PIPOX Peroxisomal sarcosine oxidase in Homo sapiens

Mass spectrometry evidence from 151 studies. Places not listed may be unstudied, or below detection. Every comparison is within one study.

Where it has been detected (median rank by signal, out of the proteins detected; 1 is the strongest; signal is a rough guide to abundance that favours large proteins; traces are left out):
- liver microtissues [no. 150 of 1300 (1 study)]
- liver [no. 320 of 4700 (21 studies, middle half 270 to 450)]
- liver spheroids [no. 290 of 3700 (2 studies, 230 to 340)]
- hepatocytes [no. 280 of 3500 (7 studies, 240 to 450)]
- primary hepatocytes [no. 390 of 4900 (3 studies, 330 to 480)]
- hepatocyte spheroids [no. 440 of 3200 (3 studies, 260 to 480)]
- differentiated neural progenitor cells [no. 690 of 5900 (1 study)]
- iPSC-derived astrocytes [no. 890 of 6100 (2 studies, 670 to 1100)]
- kidney tubulointerstitium [no. 940 of 6800 (1 study)]
- kidney cortex [no. 780 of 4600 (2 studies, 660 to 900)]
- kidney [no. 600 of 2700 (10 studies, middle half 540 to 720)]
- diffuse intrinsic pontine glioma cells [no. 800 of 4100 (1 study)]
- adrenal gland [no. 1100 of 6300 (1 study)]
- C3A cells [no. 900 of 3400 (1 study)]
- HepG2 cells [no. 1200 of 6200 (19 studies, middle half 900 to 1700)]
- ReN-derived astrocytes [no. 820 of 2300 (1 study)]
- glioblastoma cells [no. 1500 of 7200 (3 studies, 1100 to 3800)]
- HepAD38 cells [no. 1100 of 4400 (1 study)]
- U251 cells [no. 1300 of 5400 (3 studies, 1200 to 2200)]
- HepaRG cells [no. 1000 of 2200 (3 studies, 850 to 1100)]
- kidney tubules [no. 1500 of 5000 (1 study)]
- patient-derived glioblastoma cells [no. 1400 of 4100 (1 study)]
- neuroepithelial stem cells [no. 1300 of 3200 (1 study)]
- LGG275 astrocytoma cells [no. 1600 of 5300 (1 study)]
- metastatic pancreatic ductal adenocarcinoma tumor [no. 1900 of 7000 (1 study)]
- iPSC-derived astrocytes (Homo sapiens with JC polyomavirus) [no. 2100 of 7600 (1 study)]
- VL-17A cells [no. 1900 of 6100 (1 study)]
- ChiPS4 cells [no. 1600 of 3900 (1 study)]
- embryonic stem cells [no. 2200 of 7100 (6 studies, 1500 to 5900)]
- glioblastoma stem cells [no. 1500 of 2900 (2 studies, 1100 to 2000)]
- NCI-H660 cells [no. 2900 of 9500 (1 study)]
- high-grade glioma [no. 1500 of 2300 (1 study)]
- glioma stem cells [no. 2700 of 7000 (3 studies, 1800 to 3800)]
- differentiated neurons [no. 1800 of 3200 (1 study)]
- NT2-D1 cells [no. 2300 of 4800 (1 study)]
- cerebral organoids [no. 2500 of 5700 (2 studies, 1700 to 3300)]
- medulla oblongata [no. 1800 of 2900 (1 study)]
- induced pluripotent stem cells [no. 2900 of 7800 (13 studies, middle half 2500 to 3800)]
- OVCAR-3 cells [no. 3200 of 8700 (2 studies, 1200 to 5100)]
- 2102Ep cells [no. 2000 of 3200 (1 study)]
- CHLA-266 cells [no. 1900 of 2700 (1 study)]
- liver metastasis [no. 3100 of 7000 (1 study)]
- astrocytes [no. 2900 of 5600 (1 study)]
- embryoid bodies [no. 3800 of 9500 (1 study)]
- GSC456 glioblastoma stem cells [no. 3300 of 7000 (1 study)]
- cortical organoids [no. 2800 of 4900 (1 study)]
- iPSC-derived cardiomyocyte differentiation culture [no. 2700 of 4400 (1 study)]
- jejunal enterocytes [no. 3300 of 6200 (1 study)]
- bile duct [no. 3000 of 4600 (1 study)]
- colorectal tumor [no. 4400 of 10000 (1 study)]
- astrocytes (Homo sapiens with Human immunodeficiency virus 1 with Severe acute respiratory syndrome coronavirus 2) [no. 3400 of 5600 (1 study)]
- astrocytes (Homo sapiens with Severe acute respiratory syndrome coronavirus 2) [no. 3400 of 5600 (1 study)]
- stem cell-derived cerebral organoids [no. 3800 of 5600 (1 study)]
- white matter [no. 4500 of 6900 (1 study)]
- jejunal mucosa [no. 4400 of 6400 (1 study)]
- THP-1 macrophages (Homo sapiens with Vaccinia virus) [no. 4900 of 7200 (1 study)]
- iPSC-derived neural cells [no. 5500 of 8300 (1 study)]
- iPSC-derived cardiomyocytes [no. 6500 of 11000 (1 study)]
- prefrontal cortex [no. 5700 of 8500 (1 study)]
- D283 Med cells [no. 6400 of 9600 (1 study)]
- foreskin fibroblasts [no. 6200 of 9000 (1 study)]

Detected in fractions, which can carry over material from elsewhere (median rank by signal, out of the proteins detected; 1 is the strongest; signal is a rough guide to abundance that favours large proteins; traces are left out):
- liver, low-speed pellet [no. 150 of 3600 (1 study)]
- liver, mitochondria [no. 73 of 520 (1 study)]
- liver, microsomes [no. 530 of 3800 (1 study)]
- liver, RIPA-soluble fraction [no. 540 of 2200 (1 study)]
- glioblastoma cells, mitochondria-associated membranes [no. 1000 of 7500 (1 study)]
- induced pluripotent stem cells, mitochondria-enriched membranes [no. 920 of 3300 (1 study)]

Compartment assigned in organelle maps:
- peroxisome [THP-1 cells]

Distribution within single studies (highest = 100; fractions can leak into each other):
- soft tissue cancer cell lines 100, bone cancer cell lines 17, liver cancer cell lines 15, kidney cancer cell lines 13, down to pleura cancer cell lines 11
- hepatocytes 100, Kupffer cells 9
- embryonic stem cells 100, embryoid bodies 49, foreskin fibroblasts 37
- embryonic stem cells 100, foreskin fibroblasts 44, embryoid bodies 41
- induced pluripotent stem cells 100
- HepG2 cells 100, HuH-6 cells 48, HLF cells 1
- HepG2 cells 100, RKO cells 1, MCF7 cells 1, U2OS cells 1, down to A549 cells 1
- HepG2 cells 100, Huh-6 cells 48, HLF cells 1

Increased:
- human Huh7 hepatoma cells | MERS-CoV infection (24 h) vs mock | 4× (n=3)
- human induced pluripotent stem cells 201B7 vs human dermal fibroblasts HDF1388 in culture | iPSC 201B7 vs parental dermal fibroblasts | 4.5× (n=3)
- fresh-frozen tumour tissue from patients with liver or bile duct cancers | hepatocellular carcinoma vs intrahepatic cholangiocarcinoma on normal liver | 21× (n=6)
- early-stage non-small cell lung cancer tumours | large cell neuroendocrine carcinoma vs adenocarcinoma | 1.6× (n=10)
- human ReNcell neural stem cells differentiated into neurons | day 8 vs day 0 of neuronal induction, 2D culture | 1.6× (n=2)
- human ReNcell neural stem cells differentiated into neurons | day 18 vs day 0 of neuronal induction, 2D culture | 1.7× (n=2)
- human ReNcell neural stem cells differentiated into neurons | day 18 vs day 0 of neuronal induction, 3D culture | 1.5× (n=2)
- patient-derived SU-DIPGXIII diffuse midline glioma cells | FB23-2 (8 µM, 24 h) vs DMSO | 1.6× (n=3)
- post-mortem middle temporal lobe grey matter from human donors | early-onset Alzheimer's disease vs age-matched cognitively unimpaired younger controls | 1.8× (n=11)
- PMA-differentiated human THP-1 macrophages | MVA infection (12 h) vs mock-infected (12 h) | 1.3× (n=2)

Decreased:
- 10-week cortical organoids differentiated from human induced pluripotent stem cells vs human induced pluripotent stem cells (UCLiOO017-A-1 line) | cortical organoids (IDMA medium) vs undifferentiated iPSCs | quantified only in iPSC (n=3)
- human neocortex-derived neuroepithelial stem cell cultures | 30 days of differentiation vs undifferentiated stem cells | 1.8× (n=3)
- embryoid bodies differentiated from human hi12 iPSCs vs human hi12 induced pluripotent stem cells | embryoid bodies vs iPSCs | 4× (n=3)
- embryoid bodies differentiated from human H9 embryonic stem cells vs human H9 embryonic stem cells | embryoid body differentiation vs undifferentiated stem cells | 2.1× (n=3)
- embryoid bodies differentiated from human HS980 embryonic stem cells vs human HS980 embryonic stem cells | embryoid body differentiation vs undifferentiated stem cells | 2.5× (n=3)
- patient-derived GNS166 glioma stem cells cultured as adherent neural stem cell cultures | 5 µM FRB56 vs untreated | 1.7× (n=4)
- differentiated human HepaRG hepatocyte-like cells | middle-dose deoxynivalenol vs DMSO vehicle | 1.6× (n=4)
- differentiated human HepaRG hepatocyte-like cells | high-dose deoxynivalenol vs DMSO vehicle | 2.3× (n=4)
- human Huh7 hepatoma cells | 1 mM FAC with copper vs untreated | 1.5× (n=4)
- induced hepatocytes differentiated from human iPSCs in culture vs human induced pluripotent stem cells | induced hepatocytes vs iPSCs, both control | 6.8× (n=5)
- human hiPSC-derived Ngn2-induced neurons vs human hiPSCs | Ngn2-induced neurons (18 days) vs hiPSCs | 8.9× (n=2)
- H9 human embryonic stem cells differentiating into induced neurons by NGN2 induction | day 1 vs day 0 of neuronal differentiation | 1.4× (n=2)
- H9 human embryonic stem cells differentiating into induced neurons by NGN2 induction | day 2 vs day 0 of neuronal differentiation | 3.1× (n=2)
- H9 human embryonic stem cells differentiating into induced neurons by NGN2 induction | day 4 vs day 0 of neuronal differentiation | 11× (n=2)
- H9 human embryonic stem cells differentiating into induced neurons by NGN2 induction | day 6 vs day 0 of neuronal differentiation | 22× (n=2); this study has 3 more such comparisons
- human iPSC-derived NGN2-induced glial-free excitatory neurons (igNeurons) differentiated from iPSCs | 9 days of differentiation vs undifferentiated iPSCs | quantified only in iPSC day 0 (n=3)
- human iPSC-derived NGN2-induced glial-free excitatory neurons (igNeurons) differentiated from iPSCs | day 40 neurons vs undifferentiated iPSCs | quantified only in iPSC day 0 (n=3)
- human iPSC-derived cells carrying doxycycline-inducible NGN2, cultured feeder-free | day 7 of neuronal induction vs undifferentiated iPSCs | 10× (n=3)
- human iPSC-derived cells carrying doxycycline-inducible NGN2, cultured feeder-free | day 14 of neuronal induction vs undifferentiated iPSCs | 7.1× (n=3)
- human induced pluripotent stem cells differentiated into keratinocytes in culture | day 17 of differentiation vs day 0 | quantified only in Day 0 (n=5)
- human KOLF2.1J iPSCs differentiated into neurons in culture | day 3 of neuronal differentiation vs undifferentiated iPSCs | 4.5× (n=5)
- human KOLF2.1J iPSCs differentiated into neurons in culture | day 10 of neuronal differentiation vs undifferentiated iPSCs | 2.1× (n=5)
- human KOLF2.1J iPSCs differentiated into neurons in culture | day 28 of neuronal differentiation vs undifferentiated iPSCs | 2.3× (n=5)
- human NGN3-inducible iPSC-derived neurons (NGN3m line) differentiated in culture | day 3 vs day 0 of doxycycline-induced NGN3 differentiation | quantified only in Day 0 (n=3)
- human NGN3-inducible iPSC-derived neurons (NGN3m line) differentiated in culture | day 5 vs day 0 of doxycycline-induced NGN3 differentiation | quantified only in Day 0 (n=3)
- human Ff-I01 iPSCs differentiated into hepatocyte-like cells in 2D culture | day 7 of differentiation vs day 0 iPSCs | 2.3× (n=3)
- human Ff-I01 iPSCs differentiated into hepatocyte-like cells in 2D culture | day 9 of differentiation vs day 0 iPSCs | 8.6× (n=3)
- human Ff-I01 iPSCs differentiated into hepatocyte-like cells in 2D culture | day 11 of differentiation vs day 0 iPSCs | 13× (n=3)
- human Ff-I01 iPSCs differentiated into hepatocyte-like cells in 2D culture | day 13 of differentiation vs day 0 iPSCs | 9.1× (n=3); this study has 2 more such comparisons
- liver tissue from patients with hepatocellular carcinoma | hepatocellular carcinoma tumor vs adjacent non-tumor tissue | 2.1× (n=124)
- liver tissue of hepatocellular carcinoma patients | hepatocellular carcinoma tumor vs matched adjacent non-tumor tissue | 2.5× (n=8)
- formalin-fixed paraffin-embedded liver tissue from patients with hepatocellular carcinoma | lymphocyte-rich hepatocellular carcinoma vs adjacent normal tissue | 2.2× (n=13)
- human pluripotent stem cells differentiating into cerebral organoids | 4 days vs 0 min of differentiation | 1.7× (n=4)
- human pluripotent stem cells differentiating into cerebral organoids | 8 days vs 0 min of differentiation | 2.1× (n=4)
- human U251 glioblastoma cells under continuous temozolomide treatment | temozolomide for 6 days vs untreated | 2.1× (n=5)
- human U251 glioblastoma cells under continuous temozolomide treatment | temozolomide for 10 days vs untreated | 2× (n=5)
- human U251 glioblastoma cells under continuous temozolomide treatment | temozolomide for 21 days vs untreated | 1.8× (n=5)

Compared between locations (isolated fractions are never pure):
- extracellular vesicles isolated by density gradient from postmortem brain tissue of individuals with Alzheimer's disease | density fraction 7 (mitochondria-enriched EVs) vs fraction 4 (endo-lysosomal-enriched EVs) | 2.6× higher (n=8)
- extracellular vesicles isolated by density gradient from postmortem brain tissue of individuals with Alzheimer's disease | density fraction 8 vs fraction 1 | 5× higher (n=5)
- Homo sapiens | embryonic stem cells vs foreskin fibroblasts | quantified only in hESCs (n=3)
- Homo sapiens | foreskin fibroblasts vs H9 embryonic stem cells | 2.7× lower (n=3)
- Homo sapiens | foreskin fibroblasts vs HS980 embryonic stem cells | 2.2× lower (n=3)
- Homo sapiens | HepG2 cells vs PH5CH hepatocytes | quantified only in HepG2 (n=3)
- Homo sapiens | HUVECs vs iPSCs | quantified only in iPSC (n=3)
- Homo sapiens | hiPS cells vs HEK293 cells, both carrying inducible KRAB-dCas9 | 20× higher (n=3)
- sorted cells of the IDH1-mutant astrocytoma-derived line LGG275 after growth factor withdrawal | CD44-negative GLAST-negative oligodendrocyte-like cells vs CD44-positive GLAST-positive astrocyte-like cells | 5.1× lower (n=3)
- Homo sapiens | liver sinusoidal endothelial cells vs hepatocytes | quantified only in Hepatocytes (n=3)